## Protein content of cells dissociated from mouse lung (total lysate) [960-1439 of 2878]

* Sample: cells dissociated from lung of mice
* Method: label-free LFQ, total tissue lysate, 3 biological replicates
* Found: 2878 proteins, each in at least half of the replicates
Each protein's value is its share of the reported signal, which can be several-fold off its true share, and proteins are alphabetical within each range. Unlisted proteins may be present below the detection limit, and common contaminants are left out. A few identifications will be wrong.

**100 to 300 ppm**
Gene,Name
Abcc3,ATP-binding cassette sub-family C member 3
Abhd12,Lysophosphatidylserine lipase ABHD12
Actr1a,Alpha-centractin
Add1,Alpha-adducin
Agpat3,1-acyl-sn-glycerol-3-phosphate acyltransferase gamma
Alox5,Polyunsaturated fatty acid 5-lipoxygenase
Ap2b1,AP-2 complex subunit beta
Apbb1ip,Amyloid beta A4 precursor protein-binding family B member 1-interacting protein
Apoo,MICOS complex subunit Mic26
Aqp5,Aquaporin-5
Arcn1,Coatomer subunit delta
Atp6v1g1,V-type proton ATPase subunit G 1
Atp8a1,Phospholipid-transporting ATPase IA
Bckdha,"2-oxoisovalerate dehydrogenase subunit alpha, mitochondrial"
Bpifb1,BPI fold-containing family B member 1
Bpnt1,"3'(2'),5'-bisphosphate nucleotidase 1"
Ca4,Carbonic anhydrase 4
Ceacam1,Cell adhesion molecule CEACAM1
Cmpk2,"UMP-CMP kinase 2, mitochondrial"
Coro1c,Coronin-1C
Cyp2b19,Cytochrome P450 2B19
Dag1,Dystroglycan 1
Dnajb11,DnaJ homolog subfamily B member 11
Dnajc5,DnaJ homolog subfamily C member 5
Eef1d,Elongation factor 1-delta
Eif3i,Eukaryotic translation initiation factor 3 subunit I
Emd,Emerin
Ergic1,Endoplasmic reticulum-Golgi intermediate compartment protein 1
Ermp1,Endoplasmic reticulum metallopeptidase 1
Ero1a,ERO1-like protein alpha
F5,Coagulation factor V
Faf2,FAS-associated factor 2
Fmo3,Flavin-containing monooxygenase 3
Grhpr,Glyoxylate reductase/hydroxypyruvate reductase
Hmgb1,High mobility group protein B1
Hnrnpul1,Heterogeneous nuclear ribonucleoprotein U-like protein 1
Kif5b,Kinesin-1 heavy chain
Lclat1,Lysocardiolipin acyltransferase 1
Lcn2,Neutrophil gelatinase-associated lipocalin
Lrrc59,Leucine-rich repeat-containing protein 59
Mapk1,Mitogen-activated protein kinase 1
Mpst,3-mercaptopyruvate sulfurtransferase
Myadm,Myeloid-associated differentiation marker
Ncln,BOS complex subunit NCLN
Ncstn,Nicastrin
Ndufs7,"NADH dehydrogenase [ubiquinone] iron-sulfur protein 7, mitochondrial"
Nit1,Deaminated glutathione amidase
Pgrmc2,Membrane-associated progesterone receptor component 2
Pgs1,"CDP-diacylglycerol--glycerol-3-phosphate 3-phosphatidyltransferase, mitochondrial"
Ppox,Protoporphyrinogen oxidase
Prcp,Lysosomal Pro-X carboxypeptidase
Prps1,Ribose-phosphate pyrophosphokinase 1
Psmc2,26S proteasome regulatory subunit 7
Psmc3,26S proteasome regulatory subunit 6A
Psmc5,26S proteasome regulatory subunit 8
Psmd7,26S proteasome non-ATPase regulatory subunit 7
Ptprj,Receptor-type tyrosine-protein phosphatase eta
Rad23b,UV excision repair protein RAD23 homolog B
Rag1,V(D)J recombination-activating protein 1
Rdx,Radixin
Rpl11,Large ribosomal subunit protein uL5
Rpl13a,Large ribosomal subunit protein uL13
Rpl23a,Large ribosomal subunit protein uL23
Rps25,Small ribosomal subunit protein eS25
Rps26,Small ribosomal subunit protein eS26
Rps6ka3,Ribosomal protein S6 kinase alpha-3
Sars1,"Serine--tRNA ligase, cytoplasmic"
Sdr39u1,Epimerase family protein SDR39U1
Septin9,Septin-9
Serbp1,SERPINE1 mRNA-binding protein 1
Serpina1b/Serpina1e,Alpha-1-antitrypsin 1-2
Set,Protein SET
Slamf1,Signaling lymphocytic activation molecule
Slc44a1,Choline transporter-like protein 1
Slc6a14,Sodium- and chloride-dependent neutral and basic amino acid transporter B(0+)
Stmn1,Stathmin
Surf4,Surfeit locus protein 4
Tbca,Tubulin-specific chaperone A
Timm13,Mitochondrial import inner membrane translocase subunit Tim13
Tjp1,Tight junction protein 1
Tmod3,Tropomodulin-3
Tppp3,Tubulin polymerization-promoting protein family member 3
Tsfm,"Elongation factor Ts, mitochondrial"
Txn2,"Thioredoxin, mitochondrial"
Txnrd2,"Thioredoxin reductase 2, mitochondrial"

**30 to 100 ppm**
Gene,Protein
Abcb7,"Iron-sulfur clusters transporter ABCB7, mitochondrial"
Abhd11,sn-1-specific diacylglycerol lipase ABHD11
Abhd16a,Phosphatidylserine lipase ABHD16A
Acad10,Acyl-CoA dehydrogenase family member 10
Acbd3,Golgi resident protein GCP60
Acin1,Apoptotic chromatin condensation inducer in the nucleus
Acot7,Cytosolic acyl coenzyme A thioester hydrolase
Acox3,Peroxisomal acyl-coenzyme A oxidase 3
Add3,Gamma-adducin
Adgrg1,Adhesion G-protein coupled receptor G1
Adh1,Alcohol dehydrogenase 1
Adh5,Alcohol dehydrogenase class-3
Adprh,ADP-ribosylhydrolase ARH1
Adsl,Adenylosuccinate lyase
Afg1l,AFG1-like ATPase
Aga,N(4)-(beta-N-acetylglucosaminyl)-L-asparaginase
Ahcyl1,S-adenosylhomocysteine hydrolase-like protein 1
Ahcyl2,Putative adenosylhomocysteinase 3
Aldh5a1,"Succinate-semialdehyde dehydrogenase, mitochondrial"
Alg2,"Alpha-1,3/1,6-mannosyltransferase ALG2"
Alyref,THO complex subunit 4
Anp32b,Acidic leucine-rich nuclear phosphoprotein 32 family member B
Anpep,Aminopeptidase N
Ap2a2,AP-2 complex subunit alpha-2
Ap2m1,AP-2 complex subunit mu
Apoc1,Apolipoprotein C-I
App,Amyloid-beta precursor protein
Aprt,Adenine phosphoribosyltransferase
Arg2,"Arginase-2, mitochondrial"
Arhgap25,Rho GTPase-activating protein 25
Arl6ip1,ADP-ribosylation factor-like protein 6-interacting protein 1
Armc10,Armadillo repeat-containing protein 10
Arsb,Arylsulfatase B
Ass1,Argininosuccinate synthase
Atox1,Copper transport protein ATOX1
Atp2a1,Sarcoplasmic/endoplasmic reticulum calcium ATPase 1
Atp6v0d1,V-type proton ATPase subunit d 1
Atp6v1h,V-type proton ATPase subunit H
Auh,"Methylglutaconyl-CoA hydratase, mitochondrial"
Bcl2l13,Bcl-2-like protein 13
Cab39,Calcium-binding protein 39
Carhsp1,Calcium-regulated heat stable protein 1
Casp8,Caspase-8
Cbr4,3-oxoacyl-[acyl-carrier-protein] reductase
Cd38,ADP-ribosyl cyclase/cyclic ADP-ribose hydrolase 1
Cd47,Leukocyte surface antigen CD47
Cd81,CD81 antigen
Cd82,CD82 antigen
Cdh5,Cadherin-5
Celf2,CUGBP Elav-like family member 2
Cemip2,Cell surface hyaluronidase
Chchd2,Coiled-coil-helix-coiled-coil-helix domain-containing protein 2
Chi3l1,Chitinase-3-like protein 1
Chp1,Calcineurin B homologous protein 1
Cisd2,CDGSH iron-sulfur domain-containing protein 2
Ckb,Creatine kinase B-type
Ckmt1,"Creatine kinase U-type, mitochondrial"
Cldn5,Claudin-5
Clec1b,C-type lectin domain family 1 member B
Clint1,Clathrin interactor 1
Clta,Clathrin light chain A
Clybl,"Citramalyl-CoA lyase, mitochondrial"
Cmklr1,Chemerin-like receptor 1
Cnp,"2',3'-cyclic-nucleotide 3'-phosphodiesterase"
Cnpy4,Protein canopy homolog 4
Coa3,"Cytochrome c oxidase assembly factor 3 homolog, mitochondrial"
Comt,Catechol O-methyltransferase
Copb1,Coatomer subunit beta
Cope,Coatomer subunit epsilon
Coq6,"Ubiquinone biosynthesis monooxygenase COQ6, mitochondrial"
Coq9,"Ubiquinone biosynthesis protein COQ9, mitochondrial"
Coro7,Coronin-7
Cox7a2,"Cytochrome c oxidase subunit 7A2, mitochondrial"
Cpq,Carboxypeptidase Q
Cr1l,Complement component receptor 1-like protein
Creld2,Protein disulfide isomerase Creld2
Crip2,Cysteine-rich protein 2
Crlf3,Cytokine receptor-like factor 3
Cryl1,Lambda-crystallin homolog
Csk,Tyrosine-protein kinase CSK
Cybb,NADPH oxidase 2
Cyp2a5,Cytochrome P450 2A5
Cystm1,Cysteine-rich and transmembrane domain-containing protein 1
Dazap1,DAZ-associated protein 1
Dctn1,Dynactin subunit 1
Dctn2,Dynactin subunit 2
Ddah2,Putative hydrolase DDAH2
Ddx1,ATP-dependent RNA helicase DDX1
Ddx39b,Spliceosome RNA helicase Ddx39b
Ddx3x/D1Pas1,ATP-dependent RNA helicase DDX3X
Ddx5,Probable ATP-dependent RNA helicase DDX5
Dhodh,"Dihydroorotate dehydrogenase (quinone), mitochondrial"
Dhrs7b,Dehydrogenase/reductase SDR family member 7B
Dnaja3,"DnaJ homolog subfamily A member 3, mitochondrial"
Dnm1l,Dynamin-1-like protein
Dpp7,Dipeptidyl peptidase 2
Dusp3,Dual specificity protein phosphatase 3
Ece1,Endothelin-converting enzyme 1
Eci2,Enoyl-CoA delta isomerase 2
Eea1,Early endosome antigen 1
Eef1b,Elongation factor 1-beta
Efhd2,EF-hand domain-containing protein D2
Eif3d,Eukaryotic translation initiation factor 3 subunit D
Eif3f,Eukaryotic translation initiation factor 3 subunit F
Eif3h,Eukaryotic translation initiation factor 3 subunit H
Eif4b,Eukaryotic translation initiation factor 4B
Eif4e,Eukaryotic translation initiation factor 4E
Eif4h,Eukaryotic translation initiation factor 4H
Elavl1,ELAV-like protein 1
Eloc,Elongin-C
Emb,Embigin
Eml2,Echinoderm microtubule-associated protein-like 2
Endod1,Endonuclease domain-containing 1 protein
Erh,Enhancer of rudimentary homolog
Evl,Ena/VASP-like protein
Fabp4,"Fatty acid-binding protein, adipocyte"
Fahd2a,"Oxaloacetate tautomerase Fahd2a, mitochondrial"
Fam136a,Protein FAM136A
Fam177a1,Protein FAM177A1
Farsb,Phenylalanine--tRNA ligase beta subunit
Fdx1,"Adrenodoxin, mitochondrial"
Fdxr,"NADPH:adrenodoxin oxidoreductase, mitochondrial"
Fech,"Ferrochelatase, mitochondrial"
Flii,Protein flightless-1 homolog
Flnb,Filamin-B
Flot2,Flotillin-2
Fmnl1,Formin-like protein 1
Fmo5,Flavin-containing monooxygenase 5
Fubp1,Far upstream element-binding protein 1
Fxn,"Frataxin, mitochondrial"
Galns,N-acetylgalactosamine-6-sulfatase
Gars1,Glycine--tRNA ligase
Gcat,"2-amino-3-ketobutyrate coenzyme A ligase, mitochondrial"
Gcdh,"Glutaryl-CoA dehydrogenase, mitochondrial"
Gde1,Glycerophosphodiester phosphodiesterase 1
Gimap4,GTPase IMAP family member 4
Glo1,Lactoylglutathione lyase
Glul,Glutamine synthetase
Gmds,"GDP-mannose 4,6 dehydratase"
Gmfg,Glia maturation factor gamma
Gmppb,Mannose-1-phosphate guanylyltransferase catalytic subunit beta
Gnpda1,Glucosamine-6-phosphate deaminase 1
Golga2,Golgin subfamily A member 2
Gorasp2,Golgi reassembly-stacking protein 2
Got1,"Aspartate aminotransferase, cytoplasmic"
Gp5,Platelet glycoprotein V
Gspt1,Eukaryotic peptide chain release factor GTP-binding subunit ERF3A
Gsta3,Glutathione S-transferase A3
H2-Eb1,"H-2 class II histocompatibility antigen, E-B beta chain"
Hacd3,Very-long-chain (3R)-3-hydroxyacyl-CoA dehydratase 3
Hagh,"Hydroxyacylglutathione hydrolase, mitochondrial"
Hdgf,Hepatoma-derived growth factor
Hdhd3,Haloacid dehalogenase-like hydrolase domain-containing protein 3
Hebp1,Heme-binding protein 1
Hexa,Beta-hexosaminidase subunit alpha
Hm13,Signal peptide peptidase
Hnrnph2,Heterogeneous nuclear ribonucleoprotein H2
Hnrnpm,Heterogeneous nuclear ribonucleoprotein M
Hpx,Hemopexin
Hsd17b12,Very-long-chain 3-oxoacyl-CoA reductase
Hsd17b8,(3R)-3-hydroxyacyl-CoA dehydrogenase
Hspg2,Basement membrane-specific heparan sulfate proteoglycan core protein
Ide,Insulin-degrading enzyme
Idi1,Isopentenyl-diphosphate Delta-isomerase 1
Igf2r,Cation-independent mannose-6-phosphate receptor
Inpp5a,Inositol polyphosphate-5-phosphatase A
Itga8,Integrin alpha-8
Jpt1,Jupiter microtubule associated homolog 1
Kdsr,3-ketodihydrosphingosine reductase
Khdrbs1,"KH domain-containing, RNA-binding, signal transduction-associated protein 1"
Krt7,"Keratin, type II cytoskeletal 7"
Lama4,Laminin subunit alpha-4
Lamb1,Laminin subunit beta-1
Lamtor1,Ragulator complex protein LAMTOR1
Lamtor3,Ragulator complex protein LAMTOR3
Lamtor5,Ragulator complex protein LAMTOR5
Ldhb,L-lactate dehydrogenase B chain
Lmnb2,Lamin-B2
Lpcat3,Lysophospholipid acyltransferase 5
Lrrfip1,Leucine-rich repeat flightless-interacting protein 1
Luc7l2,Putative RNA-binding protein Luc7-like 2
Ly75,Lymphocyte antigen 75
Lypla2,Acyl-protein thioesterase 2
Manf,Mesencephalic astrocyte-derived neurotrophic factor
Mapk14,Mitogen-activated protein kinase 14
Marcks,Myristoylated alanine-rich C-kinase substrate
Mavs,Mitochondrial antiviral-signaling protein
Mcu,"Calcium uniporter protein, mitochondrial"
Mcur1,Mitochondrial calcium uniporter regulator 1
Mgst3,"Glutathione S-transferase 3, mitochondrial"
Micos13,MICOS complex subunit MIC13
Mix23,Protein MIX23
Mme,Neprilysin
Mob1a/Mob1b,MOB kinase activator 1A
Mpeg1,Macrophage-expressed gene 1 protein
Mpp2,MAGUK p55 subfamily member 2
Mrpl12,Large ribosomal subunit protein bL12m
Mrpl13,Large ribosomal subunit protein uL13m
Mrpl4,Large ribosomal subunit protein uL4m
Mrps9,Small ribosomal subunit protein uS9m
mt-Co3,Cytochrome c oxidase subunit 3
Mtap,S-methyl-5'-thioadenosine phosphorylase
Mtch1,Mitochondrial carrier homolog 1
Mtco1,Cytochrome c oxidase subunit 1
Mtx1,Metaxin-1
Mtx2,Metaxin-2
Mydgf,Myeloid-derived growth factor
Myg1,MYG1 exonuclease
Myl7,"Myosin regulatory light chain 2, atrial isoform"
Myo1b,Unconventional myosin-Ib
Naca,Nascent polypeptide-associated complex subunit alpha
Nampt,Nicotinamide phosphoribosyltransferase
Nans,N-acetylneuraminate-9-phosphate synthase
Nars1,"Asparagine--tRNA ligase, cytoplasmic"
Ncf2,Neutrophil cytosol factor 2
Ndufa2,NADH dehydrogenase [ubiquinone] 1 alpha subcomplex subunit 2
Ndufaf2,NADH dehydrogenase [ubiquinone] 1 alpha subcomplex assembly factor 2
Ndufb11,"NADH dehydrogenase [ubiquinone] 1 beta subcomplex subunit 11, mitochondrial"
Ndufb2,"NADH dehydrogenase [ubiquinone] 1 beta subcomplex subunit 2, mitochondrial"
Ndufb3,NADH dehydrogenase [ubiquinone] 1 beta subcomplex subunit 3
Ndufb8,"NADH dehydrogenase [ubiquinone] 1 beta subcomplex subunit 8, mitochondrial"
Ndufc2,NADH dehydrogenase [ubiquinone] 1 subunit C2
Nfu1,"NFU1 iron-sulfur cluster scaffold homolog, mitochondrial"
Niban2,Protein Niban 2
Nif3l1,NIF3-like protein 1
Nit2,Omega-amidase NIT2
Nln,"Neurolysin, mitochondrial"
Npepps,Puromycin-sensitive aminopeptidase
Nsfl1c,NSFL1 cofactor p47
Nt5c,"5'(3')-deoxyribonucleotidase, cytosolic type"
Nup210,Nuclear pore membrane glycoprotein 210
Nutf2,Nuclear transport factor 2
Ociad2,OCIA domain-containing protein 2
Ola1,Obg-like ATPase 1
Otub1,Ubiquitin thioesterase OTUB1
Pakap,PALM2-AKAP2 fusion protein
Parvb,Beta-parvin
Pcbd2,Pterin-4-alpha-carbinolamine dehydratase 2
Pcmt1,Protein-L-isoaspartate(D-aspartate) O-methyltransferase
Pcna,Proliferating cell nuclear antigen
Pdlim5,PDZ and LIM domain protein 5
Pdpr,"Pyruvate dehydrogenase phosphatase regulatory subunit, mitochondrial"
Pdxk,Pyridoxal kinase
Pepd,Xaa-Pro dipeptidase
Pfkp,"ATP-dependent 6-phosphofructokinase, platelet type"
Pgm1,Phosphoglucomutase-1
Picalm,Phosphatidylinositol-binding clathrin assembly protein
Pld3,5'-3' exonuclease PLD3
Pld4,5'-3' exonuclease PLD4
Pls1,Plastin-1
Plscr1,Phospholipid scramblase 1
Plscr3,Phospholipid scramblase 3
Pltp,Phospholipid transfer protein
Pnpt1,"Polyribonucleotide nucleotidyltransferase 1, mitochondrial"
Poldip2,Polymerase delta-interacting protein 2
Ppa1,Inorganic pyrophosphatase
Ppic,Peptidyl-prolyl cis-trans isomerase C
Ppp1cb,Serine/threonine-protein phosphatase PP1-beta catalytic subunit
Prkacb,cAMP-dependent protein kinase catalytic subunit beta
Prkar2a,cAMP-dependent protein kinase type II-alpha regulatory subunit
Prkg1,cGMP-dependent protein kinase 1
Prodh,"Proline dehydrogenase 1, mitochondrial"
Prtn3,Myeloblastin
Psmb10,Proteasome subunit beta type-10
Psmb6,Proteasome subunit beta type-6
Psmc6,26S proteasome regulatory subunit 10B
Psmd11,26S proteasome non-ATPase regulatory subunit 11
Psmd12,26S proteasome non-ATPase regulatory subunit 12
Psmd5,26S proteasome non-ATPase regulatory subunit 5
Psmd8,26S proteasome non-ATPase regulatory subunit 8
Psmd9,26S proteasome non-ATPase regulatory subunit 9
Ptbp3,Polypyrimidine tract-binding protein 3
Ptk7,Inactive tyrosine-protein kinase 7
Ptpn1,Tyrosine-protein phosphatase non-receptor type 1
Pxn,Paxillin
Pycr2,Pyrroline-5-carboxylate reductase 2
Rab27a,Ras-related protein Rab-27A
Rab27b,Ras-related protein Rab-27B
Rab8b,Ras-related protein Rab-8B
Rbm3,RNA-binding protein 3
Rbm8a,RNA-binding protein 8A
Rcn2,Reticulocalbin-2
Rer1,Protein RER1
Retnlg,Resistin-like gamma
Rexo2,"Oligoribonuclease, mitochondrial"
Rgs10,Regulator of G-protein signaling 10
Rmdn1,Regulator of microtubule dynamics protein 1
Rnaset2b/Rnaset2a,Ribonuclease T2-B
Rpia,Ribose-5-phosphate isomerase
Rpl24,Large ribosomal subunit protein eL24
Rpl28,Large ribosomal subunit protein eL28
Rpl35,Large ribosomal subunit protein uL29
Rpl37a,Large ribosomal subunit protein eL43
Rpl9,Large ribosomal subunit protein uL6
Rps14,Small ribosomal subunit protein uS11
Rps21,Small ribosomal subunit protein eS21
Rps23,Small ribosomal subunit protein uS12
Rps24,Small ribosomal subunit protein eS24
Rps29,Small ribosomal subunit protein uS14
Rras2,Ras-related protein R-Ras2
Rtcb,RNA-splicing ligase RtcB homolog
Ruvbl1,RuvB-like 1
S100a11,Protein S100-A11
S100a6,Protein S100-A6
Sae1,SUMO-activating enzyme subunit 1
Scamp1,Secretory carrier-associated membrane protein 1
Scamp3,Secretory carrier-associated membrane protein 3
Scarb2,Lysosome membrane protein 2
Scfd1,Sec1 family domain-containing protein 1
Sco1,"Protein SCO1 homolog, mitochondrial"
Sdf2l1,Stromal cell-derived factor 2-like protein 1
Sec11a,Signal peptidase complex catalytic subunit SEC11A
Sec14l2,SEC14-like protein 2
Sec23b,Protein transport protein Sec23B
Sec23ip,SEC23-interacting protein
Sec31a,Protein transport protein Sec31A
Sephs1,"Selenide, water dikinase 1"
Serpina3k/Serpina3m,Serine protease inhibitor A3K
Setd1b,Histone-lysine N-methyltransferase SETD1B
Sfn,14-3-3 protein sigma
Sfxn2,Sideroflexin-2
Sidt2,SID1 transmembrane family member 2
Siglec1,Sialoadhesin
Sirt2,NAD-dependent protein deacetylase sirtuin-2
Slc12a2,Solute carrier family 12 member 2
Slc14a1,Urea transporter 1
Slc16a1,Monocarboxylate transporter 1
Slc23a2,Solute carrier family 23 member 2
Slc25a35,Solute carrier family 25 member 35
Slc2a3,"Solute carrier family 2, facilitated glucose transporter member 3"
Slc44a3,Choline transporter-like protein 3
Slk,STE20-like serine/threonine-protein kinase
Smpdl3a,Cyclic GMP-AMP phosphodiesterase SMPDL3A
Sorl1,Sortilin-related receptor
Spcs3,Signal peptidase complex subunit 3
Spr,Sepiapterin reductase
Src,Proto-oncogene tyrosine-protein kinase Src
Srl,Sarcalumenin
Srm,Spermidine synthase
Ssb,Lupus La protein homolog
Stat1,Signal transducer and activator of transcription 1
Stk24,Serine/threonine-protein kinase 24
Stoml2,"Stomatin-like protein 2, mitochondrial"
Strap,Serine-threonine kinase receptor-associated protein
Strn,Striatin
Stx12,Syntaxin-12
Stx4,Syntaxin-4
Suox,"Sulfite oxidase, mitochondrial"
Susd2,Sushi domain-containing protein 2
Tagln,Transgelin
Tap1,Antigen peptide transporter 1
Tap2,Antigen peptide transporter 2
Tbxas1,Thromboxane-A synthase
Tecpr1,Tectonin beta-propeller repeat-containing protein 1
Tecr,Very-long-chain enoyl-CoA reductase
Tfrc,Transferrin receptor protein 1
Tgfb1,Transforming growth factor beta-1 proprotein
Tjp2,Tight junction protein 2
Tm9sf2,Transmembrane 9 superfamily member 2
Tm9sf3,Transmembrane 9 superfamily member 3
Tmed3,Transmembrane emp24 domain-containing protein 3
Tmed4,Transmembrane emp24 domain-containing protein 4
Tmed5,Transmembrane emp24 domain-containing protein 5
Tmem256,Transmembrane protein 256
Tmem30a,Cell cycle control protein 50A
Tmem33,Transmembrane protein 33
Tmx4,Thioredoxin-related transmembrane protein 4
Tomm40,Mitochondrial import receptor subunit TOM40 homolog
Tor1aip2,Torsin-1A-interacting protein 2
Tor3a,Torsin-3A
Tsnax,Translin-associated protein X
Tspan7,Tetraspanin-7
Tspo,Translocator protein
Ttr,Transthyretin
Twf1,Twinfilin-1
Txndc17,Thioredoxin domain-containing protein 17
Txnl1,Thioredoxin-like protein 1
Txnrd1,"Thioredoxin reductase 1, cytoplasmic"
Uap1l1,UDP-N-acetylhexosamine pyrophosphorylase-like protein 1
Uba2,SUMO-activating enzyme subunit 2
Ube2g2,Ubiquitin-conjugating enzyme E2 G2
Ube2i,SUMO-conjugating enzyme UBC9
Ube2o,(E3-independent) E2 ubiquitin-conjugating enzyme UBE2O
Uchl3,Ubiquitin carboxyl-terminal hydrolase isozyme L3
Ugp2,UTP--glucose-1-phosphate uridylyltransferase
Ugt1a6,UDP-glucuronosyltransferase 1A6
Ugt1a7,UDP-glucuronosyltransferase 1A7
Upf1,Regulator of nonsense transcripts 1
Usp14,Ubiquitin carboxyl-terminal hydrolase 14
Usp5,Ubiquitin carboxyl-terminal hydrolase 5
Vapb,Vesicle-associated membrane protein-associated protein B
Wbp2,WW domain-binding protein 2
Wfdc2,WAP four-disulfide core domain protein 2
Xpnpep1,Xaa-Pro aminopeptidase 1
Ybx1,Y-box-binding protein 1